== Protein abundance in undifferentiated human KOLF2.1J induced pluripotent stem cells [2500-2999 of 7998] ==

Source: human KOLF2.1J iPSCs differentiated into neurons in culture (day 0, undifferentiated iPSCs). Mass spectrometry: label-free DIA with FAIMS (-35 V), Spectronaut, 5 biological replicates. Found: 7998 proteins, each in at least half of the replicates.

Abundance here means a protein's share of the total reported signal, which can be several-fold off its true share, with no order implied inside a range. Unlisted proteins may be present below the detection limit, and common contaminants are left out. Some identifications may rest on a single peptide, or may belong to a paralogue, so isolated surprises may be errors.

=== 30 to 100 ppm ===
A0A1W2PNV4 Actin-related protein 2/3 complex subunit 1A
A0A1W2PRB8 Cofactor required for Sp1 transcriptional activation subunit 6
A0A494C0F3 EXPERA domain-containing protein
AAGAB
AAR2
AATF
ABCA1
ABCB7
ABR
ABRAXAS2
ACAD9
ACSS2
ADAM17
ADPRS
AGPAT5
AIDA
AK6
AKAP13
ALG5
ALKBH4
ALKBH5
ANK3
AP1S1
ARFGAP2
ARFIP1
ARHGAP8
ARHGEF1
ARHGEF16
ARHGEF7
ARID1B
ARIH1
ARL6IP4
ARMC1
ARMC9
ARVCF
ATAD3A
ATG7
ATG9A
ATP6AP1
ATP6V0A2
ATPAF1
ATRX
ATXN2
AURKA
AURKB
B4GALNT1
BAZ1A
BMS1
BRAT1
BRIX1
BUD13
C16orf87
C3orf38
C8orf33
CAB39
CACNG4
CAMSAP1
CASP6
CC2D1A
CCDC6
CDC16
CDC37
CDC40
CDCA5
CDH1
CDV3
CECR2
CENPU
CENPV
CERT1
CETN2
CFAP298
CHD1
CHEK2
CHID1
CHKA
CHMP7
CLDN12
CLU
CMSS1
COIL
COL4A2
COMMD1
COPS4
CORO1B
CPSF3
CRABP2
CRLF3
CRTAP
CRTC1
CSTF2
CTU1
CUL2
CUL4A
CYTH2
DCPS
DDAH1
DDB2
DDRGK1
DDX28
DDX31
DENND10P1/DENND10
DHX29
DHX33
DHX40
DICER1
DIP2B
DIS3L2
DNAJB6
DNAJC13
DNAJC17
DNAJC8
DNPH1
DPH2
DSCC1
DSP
DST
DUS2
DUSP12
EARS2
ECE1
EEA1
EEF1E1
EIF1
EIF2B3
EIF4G3
ELMO2
ELOA
ENPP1
ENSA
ENY2
EP400
EPHB3
EPHX1
EPS15L1
ERAP1
ERBB2
ERCC2
EXOC2
EXOSC3
EXT2
FABP5
FAH
FAM50A
FBLIM1
FBXO30
FDX2
FECH
FOXRED1
FRG1
FSTL1
GABARAPL2
GABPA
GCFC2
GET3
GFPT2
GGA1
GHITM
GIPC1
GMNN
GOLGA2
GOLM1
GOLPH3
GOSR1
GPKOW
GPM6B
GRB10
GRIPAP1
GSPT2
GSR
GSTCD
GTF2H1
GTF2H4
GTF3C2
GTF3C3
H3C1/H3-3A/H3-4/…
HARS1
HAUS5
HDAC1
HDHD5
HEATR3
HERC2
HIF1AN
HM13
HMG20A
HMOX1
HP1BP3
HPF1
HSD17B7
HSPA1L
HTATSF1
IBA57
IDH3B
IFIT5
IFT27
IK
ILK
IMP4
INTS2
INTU
IRF3
ISG20L2
ITM2C
JADE1
JPT1
KAT7
KCTD14
KDM3A
KIF15
KIF1B
KIF2A
KIFBP
KIN
KRAS
KRTCAP2
L1RE1
LAMA5
LBR
LDB1
LEMD2
LENG8
LGALS3BP
LIMS1
LLGL2
LMAN2L
LMO4
LRIG1
LSM14B
LYRM1
LYST
MANBA
MAP2K2
MAP2K7
MAP4K4
MEAF6
MED16
MEPCE
MESD
METTL15
METTL5
MICAL1
MINDY3
MLH1
MMUT
MON2
MORF4L1
MPG
MPRIP
MPZL1
MRPL4
MRPL42
MRPL54
MRPS25
MRPS26
MRPS34
MRPS35
MSI2
MTARC1
MTF2
MTMR14
MTOR
MTRF1
MVB12A
MYL12B/MYL12A
MZT2A
NAGA
NANOGP8/NANOGP1/NANOG
NAXE
NCAPG2
NCDN
NCK1
NDC80
NDUFA7
NDUFS5
NEK9
NELFE
NFATC2IP
NFXL1
NGDN
NHLRC2
NIN
NMD3
NME4
NMRAL1
NOP14
NSMCE4A
NT5DC2
NUDT16L1
NUDT9
NUF2
NUP62
NXF1
ORC5
ORMDL3
OTUD4
PACSIN3
PANK2
PAPOLG
PARD3
PARG
PATL1
PATZ1
PBRM1
PBXIP1
PCDH10
PCMT1
PCYT1B
PDCD2L
PDF
PDK1
PFDN4
PHF14
PHF3
PIAS2
PIAS4
PITHD1
PLA2G6
PNKD
POLD2
POLR1F
POLR2H
POLR3A
POLRMT
PPAN
PPIE
PPIL3
PPIP5K2
PPME1
PPP1CB
PPP1R8
PPP2CB
PPP4R3A
PPP6R1
PPWD1
PRKCSH
PRKD2
PRKRIP1
PRMT3
PRPF31
PRPF39
PRPH
PRPS2
PRRC1
PRXL2A
PSME1
PTDSS1
PTGR1
PTPN6
PTPN9
PTPRF
PTPRJ
PTTG1/PTTG2
PUS1
PUS7L
PWWP2A
PXDN
QKI
QRSL1
QSER1
RAB2B
RAB43
RAB8B
RABGGTA
RAD23B
RAI14
RBBP6
RBM19
RBMS1
RBP1
RCOR1
REXO2
REXO4
RIC8A
RIOK2
RIOX2
ROCK2
ROR1
RPP30
RPP38
RPP40
RRP8
RTF2
RTKN
S100A11
SAFB
SBNO1
SCCPDH
SCML2
SDAD1
SDF2
SDHB
SEC16A
SEC61G
SEPTIN6
SERINC1
SETD3
SETDB1
SGTA
SLC11A2
SLC25A12
SLC30A7
SLC39A11
SLIRP
SLTM
SMAD1
SMAP
SMC6
SMG8
SMIM20
SNX12
SNX17
SNX3
SNX33
SOD2
SORBS3
SPECC1L
SPINDOC
SPPL2A
SPTLC1
SRFBP1
SRPRA
SRSF6
SRSF7
SSR4
STAMBP
STAT2
STK3
STT3A
STXBP3
SV2A
TBP
TDP2
TDRKH
TERF2
TLE3
TLN2
TMEM120A
TMEM230
TMEM87A
TOE1
TOLLIP
TOPBP1
TOX4
TPD52L2
TRABD
TRAF2
TRAPPC2/TRAPPC2B
TRIP13
TRMT11
TRMT1L
TRMT61A
TRNT1
TSEN15
TSEN34
TSNAX
TSR3
TST
TTC1
TUT1
TXLNA
TXNDC9
TYRO3
UBA5
UBE2M
UBE2Q1
UBE2T
UBE3A
UBFD1
UBR1
UBXN7
UPF2
URB1
UROD
UTP23
UTP3
UTP6
VAC14
VANGL2
VBP1
VPS25
VPS26C
VPS33A
VPS36
VPS51
VTA1
VWDE
WDR18
WDR55
WDR6
WIPF2
WNK3
XAB2
XPC
YTHDC1
ZCCHC10
ZFAND1
ZFYVE1
ZNF462
ZNF483
ZNF598